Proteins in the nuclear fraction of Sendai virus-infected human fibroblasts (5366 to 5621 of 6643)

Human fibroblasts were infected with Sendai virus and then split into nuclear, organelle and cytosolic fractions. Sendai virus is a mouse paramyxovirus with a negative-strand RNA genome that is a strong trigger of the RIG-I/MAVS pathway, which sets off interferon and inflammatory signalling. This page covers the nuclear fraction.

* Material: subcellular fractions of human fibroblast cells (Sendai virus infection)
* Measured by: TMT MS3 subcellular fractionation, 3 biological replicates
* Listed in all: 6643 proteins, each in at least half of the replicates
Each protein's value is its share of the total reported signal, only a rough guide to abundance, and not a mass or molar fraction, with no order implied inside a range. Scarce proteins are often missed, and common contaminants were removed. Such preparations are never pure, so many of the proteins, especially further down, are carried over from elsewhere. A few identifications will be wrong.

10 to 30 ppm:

| Gene | Protein id |
| --- | --- |
| ABHD6 | Q9BV23 |
| ABL1 | P00519 |
| ACBD6 | Q9BR61 |
| ACD | Q96AP0 |
| ACTR5 | Q9H9F9 |
| AFTPH | Q6ULP2 |
| ALAD | P13716 |
| APBB1IP | Q7Z5R6 |
| APOO | Q9BUR5 |
| ARAF | P10398 |
| ARAP3 | Q8WWN8 |
| ARIH2 | O95376 |
| ARL15 | Q9NXU5 |
| ARL6 | Q9H0F7 |
| ARMH3 | Q5T2E6 |
| ARSK | Q6UWY0 |
| ATF6B | Q99941 |
| ATG13 | O75143 |
| ATP6V1F | Q16864 |
| AVL9 | Q8NBF6 |
| BAD | Q92934 |
| BCL2L12 | Q9HB09 |
| BLOC1S1 | P78537 |
| BLOC1S3 | Q6QNY0 |
| BLZF1 | Q9H2G9 |
| BMI1 | P35226 |
| BORCS5 | Q969J3 |
| BRPF3 | Q9ULD4 |
| BTBD1 | Q9H0C5 |
| BTBD2 | Q9BX70 |
| C18orf32 | Q8TCD1 |
| C1orf52 | Q8N6N3 |
| C3 | P01024 |
| C4A | P0C0L4 |
| C8orf33 | Q9H7E9 |
| C8orf82 | Q6P1X6 |
| CASP1 | P29466 |
| CCDC167 | Q9P0B6 |
| CCP110 | O43303 |
| CCSER2 | Q9H7U1 |
| CDKN2C | P42773 |
| CEBPD | P49716 |
| CEP63 | Q96MT8 |
| CETN3 | O15182 |
| CHCHD5 | Q9BSY4 |
| CHML | P26374 |
| CHMP3 | Q9Y3E7 |
| CHPF | Q8IZ52 |
| CMC4 | P56277 |
| CNNM3 | Q8NE01 |
| CNNM4 | Q6P4Q7 |
| CNTRL | Q7Z7A1 |
| CNTROB | Q8N137 |
| COMMD6 | Q7Z4G1 |
| CPEB4 | Q17RY0 |
| CRTC3 | Q6UUV7 |
| CXCL12 | P48061 |
| CYP27A1 | Q02318 |
| CYP2U1 | Q7Z449 |
| D2HGDH | Q8N465 |
| DCAF11 | Q8TEB1 |
| DCTN6 | O00399 |
| DDX60L | Q5H9U9 |
| DENND5A | Q6IQ26 |
| DGUOK | Q16854 |
| DOHH | Q9BU89 |
| DPP8 | Q6V1X1 |
| DTNBP1 | Q96EV8 |
| DTWD1 | Q8N5C7 |
| DYNC2I2 | Q96EX3 |
| EFEMP2 | O95967 |
| ELP4 | Q96EB1 |
| EPB41 | P11171 |
| EPSTI1 | Q96J88 |
| EVI5L | Q96CN4 |
| FBXO7 | Q9Y3I1 |
| FRS2 | Q8WU20 |
| FYN | P06241 |
| FZD1 | Q9UP38 |
| FZR1 | Q9UM11 |
| GAMT | Q14353 |
| GARRE1 | O15063 |
| GHDC | Q8N2G8 |
| GIGYF1 | O75420 |
| GINS1 | Q14691 |
| GLIPR2 | Q9H4G4 |
| GMFB | P60983 |
| GNE | Q9Y223 |
| GPRASP2 | Q96D09 |
| HAUS8 | Q9BT25 |
| HDHD2 | Q9H0R4 |
| HEATR5A | Q86XA9 |
| HECTD4 | Q9Y4D8 |
| HGH1 | Q9BTY7 |
| HLCS | P50747 |
| HS1BP3 | Q53T59 |
| IAH1 | Q2TAA2 |
| IFT172 | Q9UG01 |
| IFT20 | Q8IY31 |
| IFT56 | A0AVF1 |
| IGFBP3 | P17936 |
| INO80B | Q9C086 |
| INPP5K | Q9BT40 |
| JAM3 | Q9BX67 |
| KCMF1 | Q9P0J7 |
| KIAA0586 | Q9BVV6 |
| KLC4 | Q9NSK0 |
| KRAS | P01116 |
| L3MBTL2 | Q969R5 |
| LDAF1 | Q96B96 |
| LPAR1 | Q92633 |
| LRP11 | Q86VZ4 |
| LRP1B | Q9NZR2 |
| LRRC14 | Q15048 |
| LYPLA1 | O75608 |
| LZTFL1 | Q9NQ48 |
| MAD2L1 | Q13257 |
| MAGED4 | Q96JG8 |
| MAN2A2 | P49641 |
| MAP3K4 | Q9Y6R4 |
| MATN2 | O00339 |
| MAX | P61244 |
| ME3 | Q16798 |
| MED31 | Q9Y3C7 |
| MELK | Q14680 |
| METTL26 | Q96S19 |
| MGST3 | O14880 |
| MLST8 | Q9BVC4 |
| MOSPD1 | Q9UJG1 |
| MRPL35 | Q9NZE8 |
| MRPL55 | Q7Z7F7 |
| MTERF3 | Q96E29 |
| MTERF4 | Q7Z6M4 |
| MTFR2 | Q6P444 |
| MTMR12 | Q9C0I1 |
| MYD88 | Q99836 |
| MYO15A | Q9UKN7 |
| NAA30 | Q147X3 |
| NAA40 | Q86UY6 |
| NACAD | O15069 |
| NDUFAF5 | Q5TEU4 |
| NDUFB8 | O95169 |
| NRG1 | Q02297 |
| NSUN6 | Q8TEA1 |
| NTAN1 | Q96AB6 |
| NUBP2 | Q9Y5Y2 |
| OFD1 | O75665 |
| OSGEP | Q9NPF4 |
| PAFAH1B3 | Q15102 |
| PAMR1 | Q6UXH9 |
| PARVB | Q9HBI1 |
| PBLD | P30039 |
| PCDHGA10 | Q9Y5H3 |
| PDCD6 | O75340 |
| PDZD11 | Q5EBL8 |
| PEAR1 | Q5VY43 |
| PEX19 | P40855 |
| PFKFB3 | Q16875 |
| PIK3CD | O00329 |
| PIP5K1C | O60331 |
| PITHD1 | Q9GZP4 |
| PLD2 | O14939 |
| PLEKHG2 | Q9H7P9 |
| PLEKHG3 | A1L390 |
| PLP2 | Q04941 |
| PNKD | Q8N490 |
| POC1A | Q8NBT0 |
| POLE4 | Q9NR33 |
| PPT2 | Q9UMR5 |
| PRKCB | P05771 |
| PRNP | P04156 |
| PROCR | Q9UNN8 |
| PSMG2 | Q969U7 |
| PSPH | P78330 |
| PSRC1 | Q6PGN9 |
| PTEN | P60484 |
| R3HCC1L | Q7Z5L2 |
| RAD9A | Q99638 |
| RECQL4 | O94761 |
| RGMB | Q6NW40 |
| RGS10 | O43665 |
| RGS20 | O76081 |
| RGS3 | P49796 |
| RHBDF2 | Q6PJF5 |
| RIOX1 | Q9H6W3 |
| RLIG1 | Q8N999 |
| RMND5A | Q9H871 |
| RNF121 | Q9H920 |
| RPS6KB1 | P23443 |
| RPS6KC1 | Q96S38 |
| RRAGB | Q5VZM2 |
| RSPRY1 | Q96DX4 |
| SCAI | Q8N9R8 |
| SECISBP2 | Q96T21 |
| SELENOF | O60613 |
| SELENON | Q9NZV5 |
| SEPTIN6 | Q14141 |
| SESTD1 | Q86VW0 |
| SIRT6 | Q8N6T7 |
| SKA2 | Q8WVK7 |
| SLC25A40 | Q8TBP6 |
| SLC2A10 | O95528 |
| SMG5 | Q9UPR3 |
| SMYD3 | Q9H7B4 |
| SNAPIN | O95295 |
| SNX11 | Q9Y5W9 |
| SOX13 | Q9UN79 |
| SPAG1 | Q07617 |
| SSBP3 | Q9BWW4 |
| SSR3 | Q9UNL2 |
| SSU72 | Q9NP77 |
| STARD3 | Q14849 |
| STARD7 | Q9NQZ5 |
| SUV39H2 | Q9H5I1 |
| TAB2 | Q9NYJ8 |
| TAF3 | Q5VWG9 |
| TANK | Q92844 |
| TAPBPL | Q9BX59 |
| TBC1D17 | Q9HA65 |
| TCHP | Q9BT92 |
| TEFM | Q96QE5 |
| TFE3 | P19532 |
| TIMM8B | Q9Y5J9 |
| TMEM106B | Q9NUM4 |
| TMEM223 | A0PJW6 |
| TMEM9B | Q9NQ34 |
| TMOD1 | P28289 |
| TNFAIP1 | Q13829 |
| TOMM20 | Q15388 |
| TOMM6 | Q96B49 |
| TP53RK | Q96S44 |
| TRIM11 | Q96F44 |
| TRPC4 | Q9UBN4 |
| TRPM7 | Q96QT4 |
| TUBGCP4 | Q9UGJ1 |
| TYW1 | Q9NV66 |
| UBA52 | P62987 |
| UBE2Q1 | Q7Z7E8 |
| UCKL1 | Q9NWZ5 |
| UGCG | Q16739 |
| UPF3A | Q9H1J1 |
| UQCRFS1 | P47985 |
| WASF1 | Q92558 |
| WDFY3 | Q8IZQ1 |
| WDR20 | Q8TBZ3 |
| WDR24 | Q96S15 |
| WDR41 | Q9HAD4 |
| WDR45 | Q9Y484 |
| WDR45B | Q5MNZ6 |
| WDR83 | Q9BRX9 |
| ZDHHC3 | Q9NYG2 |
| ZFP36L1 | Q07352 |
| ZFYVE9 | O95405 |
| ZKSCAN8 | Q15776 |
| ZNRD2 | O60232 |
| ZZZ3 | Q8IYH5 |